Title: Human cytomegalovirus US30 – Uncharacterized protein US30

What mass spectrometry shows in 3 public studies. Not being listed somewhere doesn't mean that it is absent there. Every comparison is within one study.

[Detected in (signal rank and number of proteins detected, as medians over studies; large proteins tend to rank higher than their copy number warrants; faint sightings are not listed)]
- HFFF2 cells (Homo sapiens with Human betaherpesvirus 5); rank 3600 of 6800 (1 study)
- fibroblasts (Homo sapiens with human cytomegalovirus); rank 3700 of 6600 (1 study)
- HFFF-TERT fibroblasts (Homo sapiens with Human betaherpesvirus 5); rank 4300 of 7800 (1 study)